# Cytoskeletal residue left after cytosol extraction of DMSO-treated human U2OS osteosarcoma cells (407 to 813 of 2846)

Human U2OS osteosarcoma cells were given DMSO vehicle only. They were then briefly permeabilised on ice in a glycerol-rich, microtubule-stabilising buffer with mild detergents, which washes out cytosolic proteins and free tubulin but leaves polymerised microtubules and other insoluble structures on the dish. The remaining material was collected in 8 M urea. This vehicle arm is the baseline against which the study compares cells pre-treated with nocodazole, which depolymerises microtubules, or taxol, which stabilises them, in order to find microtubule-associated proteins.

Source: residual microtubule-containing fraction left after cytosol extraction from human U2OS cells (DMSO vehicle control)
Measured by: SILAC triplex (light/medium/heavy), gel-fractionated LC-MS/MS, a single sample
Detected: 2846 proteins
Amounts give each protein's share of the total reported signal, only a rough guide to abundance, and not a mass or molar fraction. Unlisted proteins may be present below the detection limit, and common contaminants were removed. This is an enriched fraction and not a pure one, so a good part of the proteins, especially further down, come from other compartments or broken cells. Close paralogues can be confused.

| gene | protein id | abundance (%) | known location |
| --- | --- | --- | --- |
| SNRPB2 | P08579 | 0.03 | nucleus |
| ADAR | P55265 | 0.03 | cytoplasm and nucleus |
| TNKS1BP1 | Q9C0C2 | 0.03 | nucleus and cytoplasm |
| EMG1 | Q92979 | 0.03 | nucleus and nucleolus |
| SUPT5H | O00267 | 0.03 | nucleus |
| PSMA5 | P28066 | 0.03 | cytoplasm and nucleus |
| PIPSL | A2A3N6 | 0.03 | cytoplasm |
| RAN | P62826 | 0.03 | nucleus and cytoplasm |
| PSMA2 | P25787 | 0.029 | cytoplasm and nucleus |
| LARP1 | Q6PKG0 | 0.029 | cytoplasm and cytoplasmic granule |
| RPN1 | P04843 | 0.029 | endoplasmic reticulum and melanosome |
| EIF3F | O00303 | 0.029 | cytoplasm |
| PHF5A | Q7RTV0 | 0.029 | nucleus |
| TMEM33 | P57088 | 0.029 | endoplasmic reticulum and melanosome |
| PCBP2 | Q15366 | 0.029 | nucleus and cytoplasm |
| SLC25A6 | P12236 | 0.029 | mitochondrion and membrane |
| ARF4 | P18085 | 0.028 | Golgi and membrane |
| SSBP1 | Q04837 | 0.028 | mitochondrion |
| IMMT | Q16891 | 0.028 | mitochondrion |
| WDR3 | Q9UNX4 | 0.028 | nucleus and nucleolus |
| HSPA9 | P38646 | 0.028 | mitochondrion and nucleus |
| MACF1 | Q9UPN3 | 0.028 | cytoplasm and cytoskeleton |
| ERC1 | Q8IUD2 | 0.028 | cytoplasm and cytoskeleton |
| DDX47 | Q9H0S4 | 0.027 | nucleus and nucleolus |
| PABPN1 | Q86U42 | 0.027 | nucleus and cytoplasm |
| TUBA3D/TUBA3C/TUBA3E | P0DPH8 | 0.027 | cytoplasm and cytoskeleton |
| YWHAG | P61981 | 0.027 | cytoplasm and cytosol |
| SLIRP | Q9GZT3 | 0.027 | mitochondrion and nucleus |
| SNRNP40 | Q96DI7 | 0.027 | nucleus |
| TMED10 | P49755 | 0.026 | endoplasmic reticulum and Golgi |
| DYNLL1 | P63167 | 0.026 | cytoplasm and cytoskeleton |
| MYO1C | O00159 | 0.026 | cytoplasm and nucleus |
| SRP14 | P37108 | 0.026 | cytoplasm |
| NOP56 | O00567 | 0.026 | nucleus and nucleolus |
| RRBP1 | Q9P2E9 | 0.026 | endoplasmic reticulum |
| PRKRA | O75569 | 0.026 | cytoplasm and perinuclear region |
| TOMM22 | Q9NS69 | 0.026 | mitochondrion |
| RPL7L1 | Q6DKI1 | 0.026 |  |
| RRP9 | O43818 | 0.026 | nucleus and nucleolus |
| H1-4/H1-3 | P10412 | 0.025 | nucleus and chromosome |
| CSRP1 | P21291 | 0.025 | nucleus |
| MCM4 | P33991 | 0.025 | nucleus and chromosome |
| GSTP1 | P09211 | 0.025 | cytoplasm and mitochondrion |
| PRRC2C | Q9Y520 | 0.025 | cytoplasm and stress granule |
| XRCC6 | P12956 | 0.025 | nucleus and chromosome |
| XRN2 | Q9H0D6 | 0.025 | nucleus and nucleolus |
| LDHA | P00338 | 0.025 | cytoplasm |
| CSTF1 | Q05048 | 0.025 | nucleus |
| HNRNPH2 | P55795 | 0.025 | nucleus and nucleoplasm |
| SKP1 | P63208 | 0.025 |  |
| NUP107 | P57740 | 0.025 | nucleus and nuclear pore complex |
| CLINT1 | Q14677 | 0.025 | cytoplasm and perinuclear region |
| CTNNA1 | P35221 | 0.025 | cytoplasm and cytoskeleton |
| CCT3 | P49368 | 0.025 | cytoplasm |
| C11orf98 | E9PRG8 | 0.024 |  |
| CTNNB1 | P35222 | 0.024 | cytoplasm and nucleus |
| CHAMP1 | Q96JM3 | 0.024 | nucleus and chromosome |
| PSMA6 | P60900 | 0.024 | cytoplasm and nucleus |
| NOL6 | Q9H6R4 | 0.024 | nucleus and nucleolus |
| LDHB | P07195 | 0.024 | cytoplasm and mitochondrion |
| TUBA1C | Q9BQE3 | 0.024 | cytoplasm and cytoskeleton |
| ACTR2 | P61160 | 0.024 | cytoplasm and cytoskeleton |
| SF1 | Q15637 | 0.024 | nucleus |
| LIN7C/LIN7A | Q9NUP9 | 0.023 | cell membrane and basolateral cell membrane |
| TPM3 | P06753 | 0.023 | cytoplasm and cytoskeleton |
| TP53BP1 | Q12888 | 0.023 | nucleus and chromosome |
| SRSF5 | Q13243 | 0.023 | nucleus |
| ZFR | Q96KR1 | 0.023 | nucleus and cytoplasm |
| IMPDH2 | P12268 | 0.023 | cytoplasm and nucleus |
| EIF1AX/EIF1AY | P47813 | 0.023 | cytoplasm |
| BTF3L4 | Q96K17 | 0.023 |  |
| INTS3 | Q68E01 | 0.023 | nucleus and cytoplasm |
| TCOF1 | Q13428 | 0.023 | nucleus and nucleolus |
| USP7 | Q93009 | 0.023 | nucleus and cytoplasm |
| MISP | Q8IVT2 | 0.023 | cell junction and focal adhesion |
| PSMA1 | P25786 | 0.023 | cytoplasm and nucleus |
| MOV10 | Q9HCE1 | 0.023 | cytoplasm and p-body |
| SERBP1 | Q8NC51 | 0.023 | cytoplasm and nucleus |
| ARPC5 | O15511 | 0.023 | cytoplasm and cytoskeleton |
| CENPF | P49454 | 0.023 | cytoplasm and perinuclear region |
| PSMB2 | P49721 | 0.023 | cytoplasm and nucleus |
| EIF1 | P41567 | 0.022 | cytoplasm |
| FXR1 | P51114 | 0.022 | cytoplasm and cytoplasmic ribonucleoprotein granule |
| KHDRBS1 | Q07666 | 0.022 | nucleus and cytoplasm |
| GNL3 | Q9BVP2 | 0.022 | nucleus and nucleolus |
| ARPC5L | Q9BPX5 | 0.022 | cytoplasm and cytoskeleton |
| DDX10 | Q13206 | 0.022 | cytoplasm and nucleus |
| CSRP2 | Q16527 | 0.022 | nucleus |
| CCT8 | P50990 | 0.022 | cytoplasm and cytoskeleton |
| BUB3 | O43684 | 0.022 | nucleus and chromosome |
| MAP1LC3B2/MAP1LC3B/MAP1LC3A | A6NCE7 | 0.022 | cytoplasmic vesicle and autophagosome membrane |
| PWP1 | Q13610 | 0.022 | nucleus and nucleolus |
| TFAM | Q00059 | 0.022 | mitochondrion |
| SSRP1 | Q08945 | 0.022 | nucleus and nucleolus |
| SQSTM1 | Q13501 | 0.022 | cytoplasmic vesicle and autophagosome |
| DHX30 | Q7L2E3 | 0.021 | cytoplasm and mitochondrion |
| UTP20 | O75691 | 0.021 | nucleus and nucleolus |
| PSMB1 | P20618 | 0.021 | cytoplasm and nucleus |
| CHCHD3 | Q9NX63 | 0.021 | mitochondrion and cytoplasm |
| LRRC59 | Q96AG4 | 0.021 | microsome membrane and endoplasmic reticulum |
| EXOSC7 | Q15024 | 0.021 | nucleus and nucleolus |
| RBBP7 | Q16576 | 0.021 | nucleus |
| ARPC4 | P59998 | 0.021 | cytoplasm and cytoskeleton |
| LSM3 | P62310 | 0.021 | nucleus |
| SF3B4 | Q15427 | 0.021 | nucleus |
| SF3B6 | Q9Y3B4 | 0.021 | nucleus |
| DDX17 | Q92841 | 0.021 | nucleus and nucleolus |
| AHNAK2 | Q8IVF2 | 0.021 | nucleus |
| EIF5B | O60841 | 0.021 | cytoplasm |
| OFD1 | O75665 | 0.021 | cytoplasm and cytoskeleton |
| G3BP2 | Q9UN86 | 0.021 | cytoplasm and stress granule |
| ACTB | P60709 | 0.021 | cytoplasm and cytoskeleton |
| ATP5PD | O75947 | 0.02 | mitochondrion |
| RTRAF | Q9Y224 | 0.02 | nucleus and cytoplasm |
| SAFB2 | Q14151 | 0.02 | cytoplasm and nucleus |
| ALDOA | P04075 | 0.02 | cytoplasm and myofibril |
| EIF2S2 | P20042 | 0.02 | cytoplasm and cytosol |
| VCL | P18206 | 0.02 | cell membrane and cell junction |
| EDC4 | Q6P2E9 | 0.02 | cytoplasm and p-body |
| TUBA4A | P68366 | 0.02 | cytoplasm and cytoskeleton |
| GAR1 | Q9NY12 | 0.02 | nucleus and nucleolus |
| DDOST | P39656 | 0.02 | endoplasmic reticulum |
| PSMA7 | O14818 | 0.02 | cytoplasm and nucleus |
| NOP2 | P46087 | 0.02 | nucleus and nucleolus |
| SND1 | Q7KZF4 | 0.02 | cytoplasm and nucleus |
| EXOSC2 | Q13868 | 0.02 | cytoplasm and nucleus |
| SARNP | P82979 | 0.02 | nucleus |
| ARF1 | P84077 | 0.02 | Golgi and synapse |
| COPZ1 | P61923 | 0.02 | cytoplasm and Golgi |
| CPSF1 | Q10570 | 0.02 | nucleus and nucleoplasm |
| YTHDF3 | Q7Z739 | 0.02 | cytoplasm and cytosol |
| AP2A1 | O95782 | 0.02 | cell membrane and membrane |
| YWHAQ | P27348 | 0.02 | cytoplasm |
| IGF2R | P11717 | 0.019 | Golgi and endosome membrane |
| NCBP1 | Q09161 | 0.019 | nucleus and cytoplasm |
| ZC3H14 | Q6PJT7 | 0.019 | nucleus and cytoplasm |
| PSMD1 | Q99460 | 0.019 |  |
| MVP | Q14764 | 0.019 | cytoplasm and nucleus |
| CSNK2A1/CSNK2A3 | P68400 | 0.019 | nucleus |
| PHB2 | Q99623 | 0.019 | mitochondrion and cytoplasm |
| FKBP3 | Q00688 | 0.019 | nucleus |
| TMED2 | Q15363 | 0.019 | cytoplasmic vesicle membrane and cytoplasmic vesicle |
| SRSF2 | Q01130 | 0.019 | nucleus and nucleoplasm |
| MCM2 | P49736 | 0.019 | nucleus and chromosome |
| PABPC4 | Q13310 | 0.019 | cytoplasm |
| AIMP1 | Q12904 | 0.019 | nucleus and cytoplasm |
| MAGEB2 | O15479 | 0.019 |  |
| MBNL1 | Q9NR56 | 0.019 | nucleus and cytoplasm |
| PES1 | O00541 | 0.019 | nucleus and nucleolus |
| CALR | P27797 | 0.019 | endoplasmic reticulum and cytoplasm |
| HDAC1 | Q13547 | 0.019 | nucleus |
| EIF4B | P23588 | 0.019 |  |
| RBM39 | Q14498 | 0.018 | nucleus |
| GEMIN4 | P57678 | 0.018 | cytoplasm and nucleus |
| LSM2 | Q9Y333 | 0.018 | nucleus |
| ANXA5 | P08758 | 0.018 |  |
| ATP6V1E1 | P36543 | 0.018 | apical cell membrane and cytoplasmic vesicle |
| COPB1 | P53618 | 0.018 | cytoplasm and Golgi |
| VAPA | Q9P0L0 | 0.018 | endoplasmic reticulum and cell membrane |
| MPRIP | Q6WCQ1 | 0.018 | cytoplasm and cytoskeleton |
| TPT1 | P13693 | 0.018 | cytoplasm |
| NOMO2/NOMO3 | Q5JPE7 | 0.018 | endoplasmic reticulum |
| CMSS1 | Q9BQ75 | 0.018 |  |
| SEC16A | O15027 | 0.018 | endoplasmic reticulum and Golgi |
| GPC1 | P35052 | 0.018 | cell membrane and endosome |
| CTNND1 | O60716 | 0.018 | cell junction and adherens junction |
| ARHGDIA | P52565 | 0.018 | cytoplasm |
| RAB1B | Q9H0U4 | 0.018 | cytoplasm and membrane |
| RPN2 | P04844 | 0.018 | endoplasmic reticulum |
| NDUFV2 | P19404 | 0.018 | mitochondrion |
| H1-1 | Q02539 | 0.017 | nucleus and chromosome |
| SF3A2 | Q15428 | 0.017 | nucleus |
| PSMA4 | P25789 | 0.017 | cytoplasm and nucleus |
| FAM120A | Q9NZB2 | 0.017 | cytoplasm and cell membrane |
| DNAJA1 | P31689 | 0.017 | membrane and cytoplasm |
| NOP10 | Q9NPE3 | 0.017 | nucleus and nucleolus |
| TAGLN | Q01995 | 0.017 | cytoplasm |
| CHTOP | Q9Y3Y2 | 0.017 | nucleus and nucleolus |
| PSMB5 | P28074 | 0.017 | cytoplasm and nucleus |
| AP2M1 | Q96CW1 | 0.017 | cell membrane and membrane |
| ADNP | Q9H2P0 | 0.017 | nucleus and chromosome |
| ATP5F1C | P36542 | 0.017 | mitochondrion |
| SEPHS1 | P49903 | 0.017 | cell membrane and nucleus |
| SPECC1L | Q69YQ0 | 0.017 | cytoplasm and cytoskeleton |
| CPSF4 | O95639 | 0.017 | nucleus |
| EXOSC1 | Q9Y3B2 | 0.017 | nucleus and nucleolus |
| RAE1 | P78406 | 0.017 | cytoplasm and nucleus |
| GNAI2 | P04899 | 0.017 | cytoplasm and cytoskeleton |
| RPL36AL | Q969Q0 | 0.017 | cytoplasm |
| SFXN1 | Q9H9B4 | 0.017 | mitochondrion |
| GEMIN5 | Q8TEQ6 | 0.016 | nucleus and nucleoplasm |
| SKIC8 | Q9GZS3 | 0.016 | nucleus and cytoplasm |
| EIF2S1 | P05198 | 0.016 | cytoplasm and stress granule |
| CNOT9 | Q92600 | 0.016 | nucleus and cytoplasm |
| PYCR1 | P32322 | 0.016 | mitochondrion |
| RSF1 | Q96T23 | 0.016 | nucleus |
| EIF4E | P06730 | 0.016 | cytoplasm and p-body |
| PRDX6 | P30041 | 0.016 | cytoplasm and lysosome |
| LSM4 | Q9Y4Z0 | 0.016 | nucleus |
| DDX39A | O00148 | 0.016 | nucleus and cytoplasm |
| ZNF207 | O43670 | 0.016 | nucleus and chromosome |
| NUP188 | Q5SRE5 | 0.016 | nucleus and nuclear pore complex |
| RNPS1 | Q15287 | 0.015 | nucleus and cytoplasm |
| PSMB3 | P49720 | 0.015 | cytoplasm and nucleus |
| TRRAP | Q9Y4A5 | 0.015 | nucleus |
| ATP5F1D | P30049 | 0.015 | mitochondrion |
| RPL22L1 | Q6P5R6 | 0.015 |  |
| MCM6 | Q14566 | 0.015 | nucleus and chromosome |
| ZNF326 | Q5BKZ1 | 0.015 | nucleus |
| EPS15 | P42566 | 0.015 | cytoplasm and cell membrane |
| RUVBL1 | Q9Y265 | 0.015 | nucleus and nucleoplasm |
| GIGYF2 | Q6Y7W6 | 0.015 |  |
| MCM3 | P25205 | 0.015 | nucleus and chromosome |
| STRBP | Q96SI9 | 0.015 | cytoplasm |
| IL18 | Q14116 | 0.015 | cytoplasm and cytosol |
| ZNF185 | O15231 | 0.015 | cytoplasm and cytoskeleton |
| EPRS1 | P07814 | 0.015 | cytoplasm and cytosol |
| NDUFA8 | P51970 | 0.015 | mitochondrion |
| ZC3H18 | Q86VM9 | 0.015 | nucleus |
| COX6A1 | P12074 | 0.015 | mitochondrion |
| NDUFS8 | O00217 | 0.015 | mitochondrion |
| TXNL4A | P83876 | 0.015 | nucleus |
| SLC25A3 | Q00325 | 0.015 | mitochondrion |
| TCP1 | P17987 | 0.015 | cytoplasm and cytosol |
| CNOT1 | A5YKK6 | 0.015 | cytoplasm and p-body |
| POLR2E | P19388 | 0.015 | nucleus and nucleolus |
| LARP4 | Q71RC2 | 0.015 | cytoplasm and stress granule |
| NUP35 | Q8NFH5 | 0.015 | nucleus and nuclear pore complex |
| S100A10 | P60903 | 0.015 |  |
| CYC1 | P08574 | 0.015 | mitochondrion |
| USP10 | Q14694 | 0.014 | cytoplasm and nucleus |
| AP1B1 | Q10567 | 0.014 | Golgi and cytoplasmic vesicle |
| WDR43 | Q15061 | 0.014 | nucleus and nucleolus |
| CACYBP | Q9HB71 | 0.014 | nucleus and cytoplasm |
| EEF2 | P13639 | 0.014 | cytoplasm and nucleus |
| CELF1 | Q92879 | 0.014 | nucleus and cytoplasm |
| PTGES3 | Q15185 | 0.014 | cytoplasm |
| DECR1 | Q16698 | 0.014 | mitochondrion |
| GLO1 | Q04760 | 0.014 |  |
| PGAM5 | Q96HS1 | 0.014 | mitochondrion |
| GNG12 | Q9UBI6 | 0.014 | cell membrane |
| CAV1 | Q03135 | 0.014 | Golgi and cell membrane |
| MRPS23 | Q9Y3D9 | 0.014 | mitochondrion |
| NUP214 | P35658 | 0.014 | nucleus and nuclear pore complex |
| CD59 | P13987 | 0.014 | cell membrane and secreted |
| GTF3C1 | Q12789 | 0.014 | nucleus |
| IPO5 | O00410 | 0.014 | cytoplasm and nucleus |
| PGK1 | P00558 | 0.014 | cytoplasm and cytosol |
| IARS1 | P41252 | 0.014 | cytoplasm and cytosol |
| TJP2 | Q9UDY2 | 0.014 | cell junction and adherens junction |
| UBR4 | Q5T4S7 | 0.014 | cytoplasm and cytoskeleton |
| RRS1 | Q15050 | 0.014 | nucleus and nucleolus |
| ANXA1 | P04083 | 0.014 | nucleus and cytoplasm |
| NIP7 | Q9Y221 | 0.014 | nucleus and nucleolus |
| SRPK2 | P78362 | 0.014 | cytoplasm and nucleus |
| RDX | P35241 | 0.014 | cell membrane and cytoplasm |
| CTNNBL1 | Q8WYA6 | 0.014 | nucleus and cytoplasm |
| CCT7 | Q99832 | 0.014 | cytoplasm |
| NOL9 | Q5SY16 | 0.014 | nucleus and nucleolus |
| IPO7 | O95373 | 0.014 | cytoplasm and nucleus |
| POP1 | Q99575 | 0.014 | nucleus and nucleolus |
| MAK16 | Q9BXY0 | 0.014 | nucleus and nucleolus |
| RRP1 | P56182 | 0.014 | nucleus and nucleolus |
| NSA2 | O95478 | 0.014 | nucleus and nucleolus |
| MRPS28 | Q9Y2Q9 | 0.013 | mitochondrion |
| HSP90AA1 | P07900 | 0.013 | nucleus and cytoplasm |
| PRKAR2A | P13861 | 0.013 | cytoplasm and cell membrane |
| PPP2R1A | P30153 | 0.013 | cytoplasm and nucleus |
| PPA1 | Q15181 | 0.013 | cytoplasm |
| RAD21 | O60216 | 0.013 | nucleus and chromosome |
| ZC3H4 | Q9UPT8 | 0.013 | chromosome |
| STAG2 | Q8N3U4 | 0.013 | nucleus and chromosome |
| SMARCA4 | P51532 | 0.013 | nucleus |
| RAB6A/RAB6B | P20340 | 0.013 | Golgi and cytoplasmic vesicle |
| SMARCE1 | Q969G3 | 0.013 | nucleus |
| P4HB | P07237 | 0.013 | endoplasmic reticulum and melanosome |
| DDX27 | Q96GQ7 | 0.013 | nucleus and nucleolus |
| C1QBP | Q07021 | 0.013 | mitochondrion and nucleus |
| RBM7 | Q9Y580 | 0.013 | nucleus and nucleoplasm |
| CTR9 | Q6PD62 | 0.013 | nucleus |
| GRWD1 | Q9BQ67 | 0.013 | nucleus and nucleolus |
| SUB1 | P53999 | 0.013 | nucleus |
| POLR2H | P52434 | 0.013 | nucleus and nucleolus |
| PPP1CB | P62140 | 0.013 | cytoplasm and nucleus |
| PICALM | Q13492 | 0.013 | cell membrane and membrane |
| COPE | O14579 | 0.013 | cytoplasm and Golgi |
| LSM8 | O95777 | 0.013 | nucleus |
| IGF2BP2 | Q9Y6M1 | 0.013 | nucleus and cytoplasm |
| MRTO4 | Q9UKD2 | 0.013 | nucleus and nucleolus |
| TUBB4A | P04350 | 0.013 | cytoplasm and cytoskeleton |
| DERL1 | Q9BUN8 | 0.013 | endoplasmic reticulum |
| CHLSN | Q9BRJ6 | 0.013 | secreted |
| TCERG1 | O14776 | 0.013 | nucleus |
| MIF | P14174 | 0.012 | secreted and cytoplasm |
| PPIH | O43447 | 0.012 | nucleus and cytoplasm |
| PARK7 | Q99497 | 0.012 | cell membrane and cytoplasm |
| MRPL53 | Q96EL3 | 0.012 | mitochondrion |
| RAB11B | Q15907 | 0.012 | recycling endosome membrane and cytoplasmic vesicle |
| ADD1 | P35611 | 0.012 | cytoplasm and cytoskeleton |
| AQR | O60306 | 0.012 | nucleus and nucleoplasm |
| DDX56 | Q9NY93 | 0.012 | nucleus and nucleolus |
| TIAL1 | Q01085 | 0.012 | nucleus and cytoplasm |
| NAP1L1 | P55209 | 0.012 | nucleus and melanosome |
| SLTM | Q9NWH9 | 0.012 | nucleus |
| PDLIM5 | Q96HC4 | 0.012 | postsynaptic density and presynapse |
| ENAH | Q8N8S7 | 0.012 | cytoplasm and cytoskeleton |
| CTBP1 | Q13363 | 0.012 | cytoplasm and nucleus |
| PWP2 | Q15269 | 0.012 | nucleus and nucleolus |
| CSTF2 | P33240 | 0.012 | nucleus |
| PGAM1 | P18669 | 0.012 |  |
| PLS3 | P13797 | 0.012 | cytoplasm |
| ACTR3 | P61158 | 0.012 | cytoplasm and cytoskeleton |
| PSMA3 | P25788 | 0.012 | cytoplasm and nucleus |
| ANKRD17 | O75179 | 0.012 | cytoplasm and nucleus |
| ELOB | Q15370 | 0.012 | nucleus |
| NMT1 | P30419 | 0.012 | cytoplasm and cytosol |
| IMP3 | Q9NV31 | 0.012 | nucleus and nucleolus |
| CCT4 | P50991 | 0.011 | cytoplasm and melanosome |
| TKT | P29401 | 0.011 |  |
| PSMD2 | Q13200 | 0.011 |  |
| RAVER1 | Q8IY67 | 0.011 | nucleus and cytoplasm |
| UBE2G2 | P60604 | 0.011 | endoplasmic reticulum and lipid droplet |
| BYSL | Q13895 | 0.011 | cytoplasm and nucleus |
| NME2/NME2P1 | P22392 | 0.011 | cytoplasm and cell projection |
| PDIA3 | P30101 | 0.011 | endoplasmic reticulum and melanosome |
| LLPH | Q9BRT6 | 0.011 | nucleus and nucleolus |
| DLAT | P10515 | 0.011 | mitochondrion |
| MYH14 | Q7Z406 | 0.011 |  |
| PNO1 | Q9NRX1 | 0.011 | nucleus and nucleolus |
| ARID1A | O14497 | 0.011 | nucleus |
| LSM7 | Q9UK45 | 0.011 | nucleus |
| PRPF6 | O94906 | 0.011 | nucleus and nucleoplasm |
| DLD | P09622 | 0.011 | mitochondrion and nucleus |
| ATAD2 | Q6PL18 | 0.011 | nucleus |
| PUF60 | Q9UHX1 | 0.011 | nucleus |
| GOLGB1 | Q14789 | 0.011 | Golgi |
| MPHOSPH6 | Q99547 | 0.011 | nucleus and nucleolus |
| CD44 | P16070 | 0.011 | cell membrane and cell projection |
| NOL11 | Q9H8H0 | 0.011 | nucleus and nucleolus |
| PRMT1 | Q99873 | 0.011 | nucleus and nucleoplasm |
| COPB2 | P35606 | 0.011 | cytoplasm and cytosol |
| U2SURP | O15042 | 0.011 | nucleus |
| UBTF | P17480 | 0.011 | nucleus and nucleolus |
| TMED9 | Q9BVK6 | 0.011 | endoplasmic reticulum and Golgi |
| GATAD2B | Q8WXI9 | 0.011 | nucleus and chromosome |
| HUWE1 | Q7Z6Z7 | 0.011 | cytoplasm and nucleus |
| PEBP1 | P30086 | 0.011 | cytoplasm |
| H2AC21 | Q8IUE6 | 0.011 | nucleus and chromosome |
| PDIA6 | Q15084 | 0.01 | endoplasmic reticulum and cell membrane |
| PLRG1 | O43660 | 0.01 | nucleus |
| PCM1 | Q15154 | 0.01 | cytoplasm and cytoskeleton |
| EBP | Q15125 | 0.01 | endoplasmic reticulum and nucleus |
| BRD2 | P25440 | 0.01 | nucleus and chromosome |
| IWS1 | Q96ST2 | 0.01 | nucleus |
| NEXN | Q0ZGT2 | 0.01 | cytoplasm and cytoskeleton |
| GNB1 | P62873 | 0.01 |  |
| CDC42 | P60953 | 0.01 | cell membrane and cytoplasm |
| CNBP | P62633 | 0.01 | nucleus and cytoplasm |
| NUP43 | Q8NFH3 | 0.01 | chromosome and centromere |
| MTCH2 | Q9Y6C9 | 0.01 | mitochondrion |
| CRYAB | P02511 | 0.01 | cytoplasm and nucleus |
| RRP1B | Q14684 | 0.01 | nucleus and nucleolus |
| SEC13 | P55735 | 0.01 | cytoplasmic vesicle and copii-coated vesicle membrane |
| POLR2L | P62875 | 0.01 | nucleus and nucleolus |
| RHOA | P61586 | 0.01 | cell membrane and cytoplasm |
| NUP50 | Q9UKX7 | 0.01 | nucleus and nuclear pore complex |
| NOC2L | Q9Y3T9 | 0.01 | nucleus and nucleoplasm |
| SEC61A1 | P61619 | 0.01 | endoplasmic reticulum |
| YBX3 | P16989 | 0.01 | cytoplasm and nucleus |
| SRP9 | P49458 | 0.01 | cytoplasm |
| CHCHD6 | Q9BRQ6 | 0.0099 | mitochondrion |
| AP1S1 | P61966 | 0.0099 | Golgi and cytoplasmic vesicle membrane |
| SMC1A | Q14683 | 0.0099 | nucleus and chromosome |
| KRI1 | Q8N9T8 | 0.0098 |  |
| EIF4A3 | P38919 | 0.0098 | nucleus and cytoplasm |
| EXOSC6 | Q5RKV6 | 0.0098 | cytoplasm and nucleus |
| ZYX | Q15942 | 0.0098 | cytoplasm and cytoskeleton |
| NOP14 | P78316 | 0.0097 | nucleus and nucleolus |
| EXOSC3 | Q9NQT5 | 0.0097 | cytoplasm and nucleus |
| YWHAH | Q04917 | 0.0096 |  |
| RFC5 | P40937 | 0.0096 | nucleus |
| POLR1C | O15160 | 0.0095 | nucleus and nucleolus |
| ZCCHC8 | Q6NZY4 | 0.0095 | nucleus and nucleoplasm |
| NDUFA5 | Q16718 | 0.0095 | mitochondrion |
| PSMC6 | P62333 | 0.0095 | cytoplasm and nucleus |
| RBM5 | P52756 | 0.0095 | nucleus |
| CFL2 | Q9Y281 | 0.0095 | nucleus and cytoplasm |
| FUBP3 | Q96I24 | 0.0095 | nucleus |
| DPF2 | Q92785 | 0.0095 | nucleus and cytoplasm |
| NGDN | Q8NEJ9 | 0.0094 | nucleus and nucleolus |
| OCIAD2 | Q56VL3 | 0.0094 | endosome and mitochondrion |
| TMED7 | Q9Y3B3 | 0.0094 | endoplasmic reticulum and Golgi |
| RAC1 | P63000 | 0.0093 | cell membrane and melanosome |
| CYB5B | O43169 | 0.0093 | mitochondrion |
| MRPS34 | P82930 | 0.0093 | mitochondrion |
| MAP7D1 | Q3KQU3 | 0.0092 | cytoplasm and cytoskeleton |
| POLR2C | P19387 | 0.0092 | nucleus |
| TRMT112 | Q9UI30 | 0.0092 | nucleus and nucleoplasm |
| STRN | O43815 | 0.0092 | cytoplasm and membrane |
| LARS1 | Q9P2J5 | 0.0092 | cytoplasm |
| PDHA1 | P08559 | 0.0091 | mitochondrion |
| MRPL46 | Q9H2W6 | 0.0091 | mitochondrion |
| HP1BP3 | Q5SSJ5 | 0.0091 | nucleus and chromosome |
| DIMT1 | Q9UNQ2 | 0.0091 | nucleus and nucleoplasm |
| RFC2 | P35250 | 0.0091 | nucleus |
| PPP1R18 | Q6NYC8 | 0.0091 | cytoplasm and cytoskeleton |
| UBAP2 | Q5T6F2 | 0.0091 | nucleus and chromosome |